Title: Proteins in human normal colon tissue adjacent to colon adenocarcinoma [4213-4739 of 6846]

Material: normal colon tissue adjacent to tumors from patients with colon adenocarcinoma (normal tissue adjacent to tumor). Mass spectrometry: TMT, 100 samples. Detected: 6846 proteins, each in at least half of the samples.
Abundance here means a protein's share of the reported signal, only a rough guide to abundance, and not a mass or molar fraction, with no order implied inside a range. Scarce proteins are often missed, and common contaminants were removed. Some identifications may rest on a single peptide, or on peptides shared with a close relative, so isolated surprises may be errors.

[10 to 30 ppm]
- AAK1
- AAR2
- AASS
- ABCB1
- ABCB10
- ABCC1
- ABCC4
- ACACA
- ACBD5
- ACOX3
- ACP6
- ACYP1
- ADA
- ADAMDEC1
- ADAP1
- ADD2
- ADPRH
- AFAP1L2
- AFG2A
- AHCTF1
- AIFM2
- AKAP8L
- AKT2
- ALOX15
- ANGPTL2
- ANKRD28
- ANKRD35
- ANKS4B
- APAF1
- APBB1IP
- AQR
- ARAF
- ARFIP2
- ARHGAP26
- ARHGAP27
- ARHGAP35
- ARHGAP5
- ARHGEF12
- ARHGEF17
- ARL6IP6
- ARRDC1
- ARSB
- ARSL
- ATG4B
- ATP2C1
- ATP9A
- ATPAF1
- ATRN
- ATRX
- ATXN2
- ATXN3
- B3GNT3
- B4GALT4
- BCAR1
- BET1
- BIRC6
- BLOC1S3
- BMS1
- BPTF
- BRD2
- BRD4
- BSDC1
- BSPRY
- BTK
- BUD23
- BYSL
- C19orf25
- C2orf88
- CALCOCO2
- CALML4
- CAMK1
- CAMKK2
- CASP10
- CCDC12
- CCDC43
- CCDC86
- CCDC90B
- CCDC91
- CCNK
- CD48
- CDC40
- CDKAL1
- CDKN1B
- CELA3B
- CEP170B
- CEP44
- CFDP1
- CHCHD6
- CHD1L
- CHEK2
- CHMP3
- CHMP4A
- CIAO2A
- CIAO2B
- CLSTN1
- CNNM3
- CNOT10
- CNOT11
- COA5
- COBLL1
- COG6
- CPN1
- CPNE2
- CPQ
- CPSF4
- CRADD
- CRNKL1
- CROCC
- CSNK2A1
- CTBS
- CTDP1
- CTH
- CTR9
- CTTNBP2NL
- CWF19L1
- CXorf38
- DCAF1
- DCAF13
- DCAF8
- DCLK1
- DCP1A
- DDHD2
- DDX20
- DDX50
- DDX51
- DENND10
- DGAT1
- DGUOK
- DHTKD1
- DIMT1
- DIS3L2
- DLG3
- DMAC2L
- DMTN
- DNAAF10
- DNAJB12
- DNM1
- DOCK11
- DOCK5
- DOCK6
- DOCK8
- DOK1
- DPY19L1
- DTNBP1
- EEF1A2
- EFNB1
- EGLN1
- EIF2D
- EIF4E2
- ELAC2
- ELMO3
- ELMOD2
- ELOA
- ELP1
- EMC10
- EMC6
- ENDOG
- ENOSF1
- ENSG00000179344
- ENSG00000188403
- ENSG00000211594
- ENSG00000211898
- ENSG00000231475
- EPB41L4B
- ERN2
- ESRP2
- EXD2
- EXOSC5
- EXOSC8
- F13B
- F5
- FAM118B
- FAM83B
- FAP
- FBP2
- FBXO7
- FGD4
- FIP1L1
- FLYWCH2
- FOCAD
- FRG1
- FTL
- GABPA
- GABPB1
- GALT
- GAS7
- GBP3
- GCC2
- GCNT3
- GDA
- GET4
- GGA2
- GID8
- GNG10
- GOLGA7
- GOLM2
- GOLT1B
- GPKOW
- GPX8
- GSK3A
- GTF3C2
- GTF3C3
- GTF3C5
- GTPBP10
- GTPBP6
- GUK1
- GUSB
- GYPA
- HABP4
- HAX1
- HEATR3
- HLA-E
- HMGN3
- HNRNPUL2
- HSCB
- IDUA
- IFIT1
- IFT27
- IGFBP3
- IGKV2D-29
- IGLV2-8
- IGLV9-49
- IMPA2
- IMPDH1
- INPP4B
- INSR
- INTS1
- IPO11
- IRAK4
- IRF2BPL
- ITM2C
- JAK1
- KIF1C
- KIF21A
- KIF5A
- KMT2C
- KRR1
- KYAT3
- LAMTOR4
- LGALS8
- LIG1
- LILRB5
- LIPA
- LIPE
- LOXL2
- LPAR1
- LPCAT1
- LPGAT1
- LSM1
- LSM14B
- LTBP3
- LUC7L
- LUC7L2
- MAL2
- MAP2K7
- MAP4K4
- MAP6
- MARCHF5
- MCUR1
- MED8
- MEPCE
- MFN1
- MICAL3
- MLF2
- MLKL
- MLST8
- MMRN2
- MOB3A
- MOCS3
- MON1B
- MORF4L2
- MPG
- MPHOSPH10
- MRPL34
- MRPL42
- MRPL52
- MRPS10
- MRPS33
- MSMO1
- MT-CO1
- MT-ND5
- MTARC1
- MTMR1
- MTX3
- MUC1
- MYO5C
- NAA25
- NAA35
- NAT1
- NCAM2
- NCAPH
- NDC1
- NECAP1
- NEDD4
- NENF
- NEU1
- NFXL1
- NGLY1
- NKIRAS2
- NLRX1
- NOB1
- NOC3L
- NOC4L
- NOL10
- NOL3
- NOL9
- NPC1
- NPM3
- NSUN5
- NTM
- NTMT1
- NUP43
- OCLN
- OSBPL1A
- OTULIN
- OXR1
- OXSM
- PAK1IP1
- PARN
- PARVB
- PCIF1
- PDE4D
- PDE4DIP
- PDK1
- PDLIM2
- PDXP
- PECR
- PELO
- PHF3
- PHYH
- PIK3C2A
- PIK3C3
- PKD1
- PKP4
- PLBD2
- PLCH1
- PLD1
- PLEK2
- PLEKHA1
- PLEKHA2
- PLEKHA4
- PLEKHF2
- PLP1
- PLTP
- POGLUT1
- POGZ
- POLB
- POLD1
- POLD2
- POLR2G
- POLR2I
- POLR2K
- PPIE
- PPIL4
- PPM1H
- PPP1R10
- PPP1R14D
- PPP4C
- PPP4R1
- PPP4R3A
- PPWD1
- PREPL
- PRKAB2
- PRPF38A
- PRR15L
- PRUNE1
- PSMG2
- PTBP2
- PTDSS1
- PTPRK
- PTRH1
- PTX3
- PUM1
- PWP1
- QRICH1
- RAB27B
- RABGEF1
- RABGGTB
- RALBP1
- RASIP1
- RB1
- RBM6
- RBP1
- RELL1
- REPIN1
- RFC5
- RFT1
- RINT1
- RMC1
- RNASEH2B
- RNF123
- RNF126
- RNF214
- RPAP3
- RPRD1A
- RPRD2
- RPS4Y1
- RRAGC
- RRM2B
- RRP15
- RSF1
- RWDD1
- SAAL1
- SARG
- SARS2
- SBF1
- SCAF1
- SCAMP4
- SCFD2
- SCLY
- SCN7A
- SCOC
- SDHC
- SDSL
- SEMA4B
- SERPINA5
- SFRP2
- SFXN2
- SGCB
- SIRT2
- SIRT3
- SLC12A7
- SLC16A3
- SLC1A4
- SLC25A15
- SLC27A1
- SLC30A7
- SLC30A9
- SLC4A1AP
- SMNDC1
- SMPD4
- SNAPIN
- SNX15
- SNX17
- SNX30
- SNX8
- SOWAHC
- SPAG1
- SPATA20
- SPG21
- SPINK1
- SRA1
- SSU72
- ST6GAL1
- STAT5A
- STAT5B
- STEAP4
- STK3
- STRIP1
- STX17
- SYNJ2BP
- TAF6L
- TANGO2
- TAX1BP1
- TBC1D1
- TBC1D2
- TBC1D2B
- TCF25
- TERF2IP
- TEX10
- TEX264
- TFCP2
- TFIP11
- THG1L
- THNSL1
- TIMM29
- TIMP2
- TMEM106B
- TMEM63A
- TMEM70
- TMUB1
- TOR1A
- TOR4A
- TPRKB
- TRAF6
- TRAPPC11
- TRAPPC2L
- TRAPPC4
- TRAPPC5
- TRIM22
- TRIP4
- TRMT1
- TRMT6
- TRMT61A
- TSPAN13
- TSR2
- TUBB4A
- TUBGCP3
- TXNIP
- UBAP2
- UBE2R2
- UBR5
- UEVLD
- UFSP2
- UHRF1
- UNC13D
- UNG
- UPP1
- UQCC1
- URI1
- UTP14A
- UTP15
- UTP18
- UTP20
- VAMP7
- VARS2
- VAV2
- VIPAS39
- VPS41
- VSNL1
- WAPL
- WDR13
- WDR3
- WDR33
- WDR48
- WDR7
- WTAP
- XIAP
- ZBTB7A
- ZC3H13
- ZCCHC8
- ZFYVE1
- ZNF132
- ZNF185
- ZNF22
- ZNF622
- ZPR1